## ycjY (Uncharacterized protein YcjY), Escherichia coli

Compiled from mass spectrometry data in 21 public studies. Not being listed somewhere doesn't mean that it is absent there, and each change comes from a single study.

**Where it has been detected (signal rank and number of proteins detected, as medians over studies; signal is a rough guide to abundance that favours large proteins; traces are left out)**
* biofilm; #890 of 2500 (1 study)
* cultured cells; #1200 of 2100 (15 studies, middle half 820 to 1400)
* cultured cells (Escherichia coli with Escherichia phage hildybeyeler); #1500 of 2400 (1 study)

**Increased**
* engineered formatotrophic Escherichia coli K4 strains | K4M* strain vs K4e parental strain | quantified only in K4M* (n=3)
* soluble fraction of E. coli delta metC cells grown in minimal medium to stationary phase | Resc4 expression vs natural metC expression | 1.9-fold (n=3)

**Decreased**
* Escherichia coli K-12 cells | editing-deficient IleRS vs wild-type IleRS, both with clpB deletion and valine added | 1.5-fold (n=4)
* Escherichia coli K-12 cells | editing-deficient IleRS vs wild-type IleRS, both with clpB deletion and norvaline added | 1.7-fold (n=4)
* Escherichia coli K-12 cells | valine added vs no addition, editing-deficient IleRS with clpB deletion | 1.6-fold (n=4)
* Escherichia coli K-12 cells | norvaline added vs no addition, editing-deficient IleRS with clpB deletion | 1.7-fold (n=4)
* Escherichia coli K-12 cells | valine added vs no addition, editing-deficient IleRS | quantified only in ed blank (n=4)
* Escherichia coli K-12 MG1655 cells grown in Gutnick minimal medium and nitrogen-starved for 24 h | hfq deletion vs wild type | 2-fold (n=3)

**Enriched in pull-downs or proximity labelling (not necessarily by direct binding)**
* avidin pull-downs from Escherichia coli K12 cells | XP probe pull-down vs DMSO without probe | 31-fold (n=4)